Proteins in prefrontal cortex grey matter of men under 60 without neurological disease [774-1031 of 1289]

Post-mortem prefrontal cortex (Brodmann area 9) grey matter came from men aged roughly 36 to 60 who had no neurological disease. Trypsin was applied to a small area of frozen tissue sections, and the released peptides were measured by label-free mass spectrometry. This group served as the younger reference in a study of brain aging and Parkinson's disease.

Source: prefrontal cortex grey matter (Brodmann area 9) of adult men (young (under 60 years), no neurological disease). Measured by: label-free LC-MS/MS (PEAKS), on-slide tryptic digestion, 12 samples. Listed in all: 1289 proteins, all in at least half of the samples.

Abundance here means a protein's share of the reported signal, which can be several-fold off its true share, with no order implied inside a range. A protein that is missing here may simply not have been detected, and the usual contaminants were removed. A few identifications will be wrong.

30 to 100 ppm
ABI2
ACTR1B
ALCAM
APOO
ATCAY
ATP8A1
AUH
BLVRA
CA4
CAB39
CAPNS1
CAPZA1
CDH2
CDK5
CLASP2
CLIC4
CMPK1
COL4A1
COPS2
CORO1C
CSNK2B
CTTN
CYRIA
DCXR
DGLUCY
DNAJB2
ENOPH1
EPS15L1
FAT3
FDPS
FN3K
GABBR1
GAS7
GDAP1L1
GNB5
GNG12
GNG2
GNL1
GRB2
HEBP1
HMOX2
HNRNPH3
HNRNPR
HOMER1
HPCAL4
ILF2
IPO5
KLC1
LGALSL
LRRC47
MAP2K2
MAPRE1
MAT2A
MPI
MSN
MTCH1
NAP1L1
NARS1
NCALD
NDRG1
NECAB1
NECTIN1
NFS1
NPM1
NPTX1
NUDC
OCIAD1
PAFAH1B3
PAICS
PDE2A
PPM1H
PPME1
PRKCA
PSMA2
PSMB3
PSMB6
PTGDS
PTPN11
RAB18
RAB2B
RAB35
RAB5A
RACK1
RAD23B
RCN2
RHEB
RHOG
RPL10A
RPL12
RPL14
RPL17
RPL18A
RPL6
RPL7A
RPL8
RPS11
RPS12
RPS14
RPS16
RPS5
RTCB
SCAMP1
SCAMP5
SCCPDH
SEC22B
SELENBP1
SLC1A4
SLC44A1
SLC44A2
SNTA1
SRCIN1
SSBP1
STOML2
STX12
SVIP
SYN3
TMEM30A
TOLLIP
TUBB6
TXN
TXNDC17
UBE2D3
WARS1
XRCC5
XRCC6

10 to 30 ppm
ABI1
ACAT2
ACOT13
ACTR3B
ADAM22
ADAM23
ANLN
ANXA4
AP1G1
ARF5
ARHGEF2
ASRGL1
ATP2B3
C5
CA1
CDS2
CHMP4B
CHP1
COPS4
COPS5
COPS6
CORO2B
CSDE1
CTNND2
CTSB
DBT
DCTN3
DHX9
DIRAS1
DIRAS2
DNAJB1
DPP10
DYNC1LI1
EEF1D
FAHD1
FKBP3
GABBR2
GABRG2
GCLC
GLIPR2
GNA13
GPHN
GRIA3
GSK3A
HADH
HAPLN1
HSDL1
HSDL2
HYOU1
IARS2
IGHG2
KCTD16
KIF21A
KYAT3
LAMP2
LIN7A
LONP1
LRRC59
LTA4H
MAP4
MAT2B
MPP2
MTHFD1
MVP
MYO18A
OAT
OGT
OLFM1
PA2G4
PACS1
PARP1
PCCB
PDCD6
PDK3
PEPD
PGRMC2
PLD3
PLEKHB1
PLXNA1
PLXNA4
PPP1CA
PPP2R2A
PPP5C
PPT1
PRKACB
PRKAR1A
PRKRA
PSMB1
PSMB2
PSMB4
PSMC5
PSMD8
RAC1
RGS7
RPL11
RPL19
RPL27
RPL28
RPL34
RPL35
RPN1
RPS23
RPS25
SAMM50
SET
SGTB
SH3BGRL
SLC12A2
SLC30A3
SLC4A10
SNX12
SSB
STAM
STUM
SUB1
SUGT1
SYNCRIP
SYT12
TMED10
TMEM126A
TMT1A
TNC
TOM1
TPD52L2
TPRG1L
TUBB1
UQCRH
VARS1
VAT1
VAT1L
VPS29
WDR47
YARS1